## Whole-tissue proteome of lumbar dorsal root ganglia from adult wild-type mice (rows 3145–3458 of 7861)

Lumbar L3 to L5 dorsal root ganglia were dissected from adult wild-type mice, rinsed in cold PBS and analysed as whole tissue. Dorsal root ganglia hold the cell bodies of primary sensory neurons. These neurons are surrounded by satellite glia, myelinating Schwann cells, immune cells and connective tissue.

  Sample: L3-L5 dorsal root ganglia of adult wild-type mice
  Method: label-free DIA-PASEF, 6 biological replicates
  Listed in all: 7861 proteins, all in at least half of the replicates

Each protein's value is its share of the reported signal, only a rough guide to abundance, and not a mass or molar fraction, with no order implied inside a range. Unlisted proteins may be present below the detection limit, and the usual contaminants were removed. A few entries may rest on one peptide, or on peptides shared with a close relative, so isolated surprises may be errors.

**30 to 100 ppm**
  Serine/threonine-protein kinase LMTK1 (Aatk)
  ATP-binding cassette sub-family A member 6 (Abca6/Abca9)
  Iron-sulfur clusters transporter ABCB7, mitochondrial (Abcb7)
  Ankyrin repeat and BTB/POZ domain-containing protein 2 (Abtb2)
  Acyl-CoA dehydrogenase family member 10 (Acad10)
  Acyl-coenzyme A thioesterase 11 (Acot11)
  Acrosin-binding protein (Acrbp)
  Long-chain-fatty-acid--CoA ligase 5 (Acsl5)
  N-acyl-aromatic-L-amino acid amidohydrolase (carboxylate-forming) (Acy3)
  Disintegrin and metalloproteinase domain-containing protein 17 (Adam17)
  ADP-dependent glucokinase (Adpgk)
  Adipocyte enhancer-binding protein 1 (Aebp1)
  Protein argonaute-2 (Ago2)
  1-acyl-sn-glycerol-3-phosphate acyltransferase epsilon (Agpat5)
  Activator of 90 kDa heat shock protein ATPase homolog 2 (Ahsa2)
  Adenylate kinase 2, mitochondrial (Ak2)
  AMP deaminase 3 (Ampd3)
  Ankyrin repeat and MYND domain-containing protein 2 (Ankmy2)
  Serine/threonine-protein phosphatase 6 regulatory ankyrin repeat subunit C (Ankrd52)
  Anoctamin-10 (Ano10)
  Anoctamin-6 (Ano6)
  Amine oxidase [copper-containing] 3 (Aoc3)
  AP-1 complex subunit sigma-1A (Ap1s1)
  AP-3 complex subunit beta-1 (Ap3b1/Ap3b2)
  ADP-ribosylation factor GTPase-activating protein 2 (Arfgap2)
  Rho GDP-dissociation inhibitor 2 (Arhgdib)
  Rho guanine nucleotide exchange factor 7 (Arhgef7)
  Armadillo repeat-containing X-linked protein 3 (Armcx3)
  Ubiquitin-like modifier-activating enzyme ATG7 (Atg7)
  BAG family molecular chaperone regulator 1 (Bag1)
  Bcl-2-like protein 1 (Bcl2l1)
  Calcium/calmodulin-dependent protein kinase type 1D (Camk1d)
  Calpain-7 (Capn7)
  Caskin-1 (Caskin1)
  Coiled-coil domain-containing protein 127 (Ccdc127)
  Copper chaperone for superoxide dismutase (Ccs)
  CD2-associated protein (Cd2ap)
  CD2 antigen cytoplasmic tail-binding protein 2 (Cd2bp2)
  CD63 antigen (Cd63)
  Cell division cycle protein 23 homolog (Cdc23)
  Serine/threonine-protein kinase MRCK beta (Cdc42bpb)
  Complement factor D (Cfd)
  Chromodomain-helicase-DNA-binding protein 2 (Chd2)
  Chitinase-like protein 3 (Chil3)
  CDGSH iron-sulfur domain-containing protein 2 (Cisd2)
  Chloride channel protein 2 (Clcn2)
  C-type lectin domain family 2 member L (Clec2l)
  Conserved oligomeric Golgi complex subunit 1 (Cog1)
  Conserved oligomeric Golgi complex subunit 3 (Cog3)
  Conserved oligomeric Golgi complex subunit 8 (Cog8)
  Collagen alpha-1(XI) chain (Col11a1)
  Serine/threonine-protein phosphatase CPPED1 (Cpped1)
  Carboxypeptidase Q (Cpq)
  Palmitoyl thioesterase CPT1C (Cpt1c)
  Protein cereblon (Crbn)
  Cartilage acidic protein 1 (Crtac1)
  CTP synthase 1 (Ctps1)
  Cullin-7 (Cul7)
  Protein CutA (Cuta)
  Nucleolar RNA helicase 2 (Ddx21)
  DENN domain-containing protein 10 (Dennd10)
  DENN domain-containing protein 4C (Dennd4c)
  DEP domain-containing mTOR-interacting protein (Deptor)
  Derlin-1 (Derl1)
  Trans-1,2-dihydrobenzene-1,2-diol dehydrogenase (Dhdh)
  ATP-dependent RNA helicase DHX29 (Dhx29)
  Putative ATP-dependent RNA helicase DHX57 (Dhx57)
  Protein dpy-30 homolog (Dpy30)
  D-aminoacyl-tRNA deacylase 1 (Dtd1)
  tRNA-dihydrouridine(47) synthase [NAD(P)(+)]-like (Dus3l)
  Dymeclin (Dym)
  Ephrin-B1 (Efnb1)
  Epidermal growth factor receptor (Egfr)
  Interferon-induced, double-stranded RNA-activated protein kinase (Eif2ak2)
  Engulfment and cell motility protein 2 (Elmo2)
  Epsin-2 (Epn2)
  Epsin-3 (Epn3)
  Ethanolamine kinase 1 (Etnk1)
  Exocyst complex component 2 (Exoc2)
  Protein FAM210A (Fam210a)
  Protein FAM241B (Fam241b)
  Protein FAM3C (Fam3c)
  Fructose-1,6-bisphosphatase 1 (Fbp1)
  F-box only protein 22 (Fbxo22)
  F-box only protein 3 (Fbxo3)
  F-BAR domain only protein 2 (Fcho2)
  Fibronectin type III and SPRY domain-containing protein 1 (Fsd1)
  UDP-glucose 4-epimerase (Gale)
  GTPase-activating protein and VPS9 domain-containing protein 1 (Gapvd1)
  Grancalcin (Gca)
  GRIP and coiled-coil domain-containing protein 1 (Gcc1)
  Glutaryl-CoA dehydrogenase, mitochondrial (Gcdh)
  Gamma-glutamylcyclotransferase (Ggct)
  Beta-galactosidase (Glb1)
  Glutaredoxin-1 (Glrx)
  Glutaredoxin-related protein 5, mitochondrial (Glrx5)
  GDP-mannose 4,6 dehydratase (Gmds)
  Guanine nucleotide-binding protein subunit alpha-14 (Gna14)
  Guanine nucleotide-binding protein subunit beta-4 (Gnb4)
  Guanine nucleotide-binding protein-like 1 (Gnl1)
  Dihydroxyacetone phosphate acyltransferase (Gnpat)
  N-acetylglucosamine-6-sulfatase (Gns)
  Golgi reassembly-stacking protein 1 (Gorasp1)
  Glycerol-3-phosphate acyltransferase 3 (Gpat3)
  Glutathione peroxidase 7 (Gpx7)
  Glyoxylate reductase/hydroxypyruvate reductase (Grhpr)
  Glutamate receptor ionotropic, delta-1 (Grid1)
  Progranulin (Grn)
  Glutathione synthetase (Gss)
  Maleylacetoacetate isomerase (Gstz1)
  GTP-binding protein 1 (Gtpbp1)
  Glycogen [starch] synthase, muscle (Gys1)
  H2-Ab1
  H2-K1
  GDH/6PGL endoplasmic bifunctional protein (H6pd)
  Histone deacetylase 1 (Hdac1/Hdac2)
  HEAT repeat-containing protein 5B (Heatr5b)
  E3 ubiquitin-protein ligase HERC2 (Herc2)
  Adenosine 5'-monophosphoramidase HINT3 (Hint3)
  Huntingtin-interacting protein 1 (Hip1)
  Hippocalcin-like protein 4 (Hpcal4/Vsnl1)
  Heat shock 70 kDa protein 14 (Hspa14)
  Immunoglobulin heavy constant mu (Ighm)
  Ig heavy chain V region 3 (Ighv1-61/Ighv1-62-3/Ighv1-72)
  Inhibitor of nuclear factor kappa-B kinase-interacting protein (Ikbip)
  Inositol polyphosphate-4-phosphatase type I A (Inpp4a)
  Importin-9 (Ipo9)
  IQ motif and SEC7 domain-containing protein 1 (Iqsec1)
  Immunity-related GTPase family M protein 1 (Irgm1)
  Janus kinase and microtubule-interacting protein 3 (Jakmip3)
  Jupiter microtubule associated homolog 1 (Jpt1)
  Potassium voltage-gated channel subfamily B member 1 (Kcnb1)
  ATP-sensitive inward rectifier potassium channel 10 (Kcnj10)
  L-2-hydroxyglutarate dehydrogenase, mitochondrial (L2hgdh)
  Inner nuclear membrane protein Man1 (Lemd3)
  RNA polymerase-associated protein LEO1 (Leo1)
  Galectin-3 (Lgals3)
  Lipase maturation factor 2 (Lmf2)
  Leucine-rich repeat flightless-interacting protein 2 (Lrrfip2)
  U6 snRNA-associated Sm-like protein LSm3 (Lsm3)
  U6 snRNA-associated Sm-like protein LSm8 (Lsm8)
  Protein LZIC (Lzic)
  Mitotic spindle assembly checkpoint protein MAD1 (Mad1l1)
  Dual specificity mitogen-activated protein kinase kinase 6 (Map2k6)
  MAP/microtubule affinity-regulating kinase 4 (Mark4)
  Melanoma inhibitory activity protein 2 (Mia2)
  E3 ubiquitin-protein ligase MIB1 (Mib1)
  Ubiquitin carboxyl-terminal hydrolase MINDY-1 (Mindy1)
  MINDY3
  MOB kinase activator 2 (Mob2)
  Large ribosomal subunit protein uL13m (Mrpl13)
  Large ribosomal subunit protein uL16m (Mrpl16)
  Large ribosomal subunit protein bL19m (Mrpl19)
  Large ribosomal subunit protein uL24m (Mrpl24)
  Large ribosomal subunit protein mL38 (Mrpl38)
  Large ribosomal subunit protein mL43 (Mrpl43)
  Large ribosomal subunit protein mL46 (Mrpl46)
  Large ribosomal subunit protein mL62 (Mrpl58)
  Small ribosomal subunit protein uS15m (Mrps15)
  Small ribosomal subunit protein bS21m (Mrps21)
  Small ribosomal subunit protein uS5m (Mrps5)
  Mitochondrial peptide methionine sulfoxide reductase (Msra)
  Metastasis-associated protein MTA2 (Mta2)
  Translation initiation factor IF-2, mitochondrial (Mtif2)
  Phosphatidylinositol-3,5-bisphosphate 3-phosphatase MTMR2 (Mtmr2)
  Mevalonate kinase (Mvk)
  Matrix-remodeling-associated protein 7 (Mxra7)
  Myosin regulatory light polypeptide 9 (Myl9)
  Myosin light chain kinase, smooth muscle (Mylk)
  Unconventional myosin-VI (Myo6)
  Nuclear cap-binding protein subunit 1 (Ncbp1)
  NADH dehydrogenase [ubiquinone] 1 alpha subcomplex subunit 1 (Ndufa1)
  NADH dehydrogenase [ubiquinone] 1 alpha subcomplex assembly factor 4 (Ndufaf4)
  Neudesin (Nenf)
  Neuronal cell adhesion molecule (Nrcam)
  7-methylguanosine phosphate-specific 5'-nucleotidase (Nt5c3b)
  Cytosolic Fe-S cluster assembly factor NUBP1 (Nubp1)
  Nuclear pore complex protein Nup54 (Nup54)
  Protein O-GlcNAcase (Oga)
  2-oxoglutarate and iron-dependent oxygenase domain-containing protein 3 (Ogfod3)
  Optic atrophy 3 protein homolog (Opa3)
  Oxysterol-binding protein-related protein 6 (Osbpl6)
  Protein-arginine deiminase type-2 (Padi2)
  Bifunctional 3'-phosphoadenosine 5'-phosphosulfate synthase 1 (Papss1)
  PEST proteolytic signal-containing nuclear protein (Pcnp)
  [Pyruvate dehydrogenase (acetyl-transferring)] kinase isozyme 2, mitochondrial (Pdk2)
  Sister chromatid cohesion protein PDS5 homolog B (Pds5b)
  Peroxisomal membrane protein 11B (Pex11b)
  Prefoldin subunit 5 (Pfdn5)
  Phosphorylase b kinase gamma catalytic chain, liver/testis isoform (Phkg2)
  Pleckstrin homology-like domain family B member 1 (Phldb1)
  Serine/threonine-protein kinase N1 (Pkn1)
  1-phosphatidylinositol 4,5-bisphosphate phosphodiesterase beta-1 (Plcb1)
  Pleckstrin homology domain-containing family A member 6 (Plekha6)
  Pleckstrin homology domain-containing family D member 1 (Plekhd1)
  Pleckstrin homology domain-containing family O member 2 (Plekho2)
  Multifunctional procollagen lysine hydroxylase and glycosyltransferase LH3 (Plod3)
  Phosphomevalonate kinase (Pmvk)
  GDP-fucose protein O-fucosyltransferase 1 (Pofut1)
  DNA-directed RNA polymerase II subunit RPB1 (Polr2a)
  Nuclear envelope pore membrane protein POM 121 (Pom121)
  Protein phosphatase 1L (Ppm1l)
  Protein phosphatase 1 regulatory subunit 1C (Ppp1r1c)
  Serine/threonine-protein phosphatase 2A catalytic subunit beta isoform (Ppp2cb)
  Lysosomal thioesterase PPT2 (Ppt2)
  5'-AMP-activated protein kinase subunit beta-2 (Prkab2)
  Protein kinase C epsilon type (Prkce)
  Proline dehydrogenase 1, mitochondrial (Prodh)
  Pre-mRNA-processing factor 6 (Prpf6)
  Prostamide/prostaglandin F synthase (Prxl2b)
  Small ribosomal subunit protein mS39 (Ptcd3)
  Prostaglandin F2 receptor negative regulator (Ptgfrn)
  Tyrosine-protein phosphatase non-receptor type 13 (Ptpn13)
  Ras-related protein Rab-19 (Rab19)
  Ras-related protein Rab-2B (Rab2b)
  Prenylated Rab acceptor protein 1 (Rabac1)
  Geranylgeranyl transferase type-2 subunit alpha (Rabggta)
  Geranylgeranyl transferase type-2 subunit beta (Rabggtb)
  RNA-binding Raly-like protein (Ralyl)
  RNA-binding protein 25 (Rbm25)
  RNA-binding motif, single-stranded-interacting protein 1 (Rbms1)
  RNA binding motif protein, X-linked-like-1 (Rbmxl1)
  RalBP1-associated Eps domain-containing protein 2 (Reps2)
  Regulator of cell cycle RGCC (Rgcc)
  Rho-related GTP-binding protein RhoC (Rhoc)
  E3 ubiquitin-protein ligase BRE1B (Rnf40)
  Protein rogdi homolog (Rogdi)
  Replication protein A 32 kDa subunit (Rpa2)
  Rabphilin-3A (Rph3a)
  Ribosome biogenesis regulatory protein homolog (Rrs1)
  Ribosomal L1 domain-containing protein 1 (Rsl1d1)
  Protein SAAL1 (Saal1)
  Store-operated calcium entry-associated regulatory factor (Saraf)
  Myotubularin-related protein 13 (Sbf2)
  Secretory carrier-associated membrane protein 2 (Scamp2)
  Sodium channel protein type 11 subunit alpha (Scn11a)
  Stromal cell-derived factor 2 (Sdf2)
  Protein transport protein Sec24A (Sec24a)
  Neuronal-specific septin-3 (Septin3)
  Septin-4 (Septin4)
  Serine incorporator 1 (Serinc1)
  Serine protease inhibitor A3N (Serpina3n)
  Corticosteroid-binding globulin (Serpina6)
  Heparin cofactor 2 (Serpind1)
  Plasma protease C1 inhibitor (Serping1)
  Seizure 6-like protein 2 (Sez6l2)
  Tyrosine-protein phosphatase non-receptor type substrate 1 (Sirpa)
  NAD-dependent protein deacylase sirtuin-5, mitochondrial (Sirt5)
  Vesicular glutamate transporter 2 (Slc17a6)
  Excitatory amino acid transporter 1 (Slc1a3)
  Solute carrier family 25 member 16 (Slc25a16)
  Mitochondrial nicotinamide adenine dinucleotide transporter SLC25A51 (Slc25a51)
  Long-chain fatty acid transport protein 3 (Slc27a3)
  Equilibrative nucleoside transporter 1 (Slc29a1)
  Adenosine 3'-phospho 5'-phosphosulfate transporter 1 (Slc35b2)
  Sodium- and chloride-dependent GABA transporter 3 (Slc6a11)
  Sodium/hydrogen exchanger 9 (Slc9a9)
  SWI/SNF-related matrix-associated actin-dependent regulator of chromatin subfamily A member 4 (Smarca4)
  SWI/SNF-related matrix-associated actin-dependent regulator of chromatin subfamily B member 1 (Smarcb1)
  WD40 repeat-containing protein SMU1 (Smu1)
  SNARE-associated protein Snapin (Snapin)
  U5 small nuclear ribonucleoprotein 40 kDa protein (Snrnp40)
  Spermatogenesis-associated serine-rich protein 2 (Spats2)
  Protein spire homolog 1 (Spire1)
  Proto-oncogene tyrosine-protein kinase Src (Src)
  SLIT-ROBO Rho GTPase-activating protein 2 (Srgap2)
  Protein phosphatase Slingshot homolog 2 (Ssh2)
  Double-stranded RNA-binding protein Staufen homolog 2 (Stau2)
  Serine/threonine-protein kinase 25 (Stk25)
  SUN domain-containing protein 1 (Sun1)
  Switch-associated protein 70 (Swap70)
  Synaptotagmin-1 (Syt1/Syt2)
  Translational activator of cytochrome c oxidase 1 (Taco1)
  TBC1 domain family member 15 (Tbc1d15)
  FAST kinase domain-containing protein 4 (Tbrg4)
  Transforming growth factor-beta receptor-associated protein 1 (Tgfbrap1)
  THO complex subunit 6 homolog (Thoc6)
  Thymocyte nuclear protein 1 (Thyn1)
  TLC domain-containing protein 4 (Tlcd4)
  Transmembrane protein 106B (Tmem106b)
  Transmembrane protein 87A (Tmem87a)
  TATA element modulatory factor (Tmf1)
  Transmembrane protease serine 11B-like protein (Tmprss11b)
  Protein O-mannosyl-transferase TMTC1 (Tmtc1)
  Torsin-3A (Tor3a)
  TP53-binding protein 1 (Tp53bp1)
  Trafficking protein particle complex subunit 11 (Trappc11)
  Trafficking protein particle complex subunit 2-like protein (Trappc2l)
  Trafficking protein particle complex subunit 5 (Trappc5)
  Trafficking protein particle complex subunit 6B (Trappc6b)
  Tripartite motif-containing protein 3 (Trim3)
  Tripartite motif-containing protein 46 (Trim46)
  Cdc42-interacting protein 4 (Trip10)
  Testis-specific Y-encoded-like protein 4 (Tspyl4)
  E3 ubiquitin-protein ligase TTC3 (Ttc3)
  Tubulin--tyrosine ligase-like protein 12 (Ttll12)
  U2 snRNP-associated SURP motif-containing protein (U2surp)
  Ubiquitin-associated protein 2 (Ubap2)
  Ubiquitin-like protein 3 (Ubl3)
  Uridine-cytidine kinase 2 (Uck2)
  Uridine 5'-monophosphate synthase (Umps)
  Vesicle-associated membrane protein 8 (Vamp8)
  Prefoldin subunit 3 (Vbp1)
  Vacuolar protein sorting-associated protein 11 homolog (Vps11)
  Syndetin (Vps50)
  WD repeat and FYVE domain-containing protein 1 (Wdfy1)
  WD repeat-containing protein 26 (Wdr26)
  tRNA (34-2'-O)-methyltransferase regulator WDR6 (Wdr6)
  WD repeat-containing protein 82 (Wdr82)
  Xaa-Pro aminopeptidase 2 (Xpnpep2)
  Tyrosine-protein kinase Yes (Yes1)
  NFX1-type zinc finger-containing protein 1 (Znfx1)
  Outer kinetochore KNL1 complex subunit ZWINT (Zwint)
  Zinc finger ZZ-type and EF-hand domain-containing protein 1 (Zzef1)